CL 80:13

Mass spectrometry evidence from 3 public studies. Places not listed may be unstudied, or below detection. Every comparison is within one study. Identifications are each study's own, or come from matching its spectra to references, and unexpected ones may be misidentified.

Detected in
* kidney (Mus musculus)	2 studies
* retina (Mus musculus)	1 study
* sciatic nerve (Mus musculus)	1 study
* blood plasma (Mus musculus)	1 study

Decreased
* 60 days after rotator cuff tear vs before tear — left supraspinatus muscle of rats — 1.9-fold (n=5)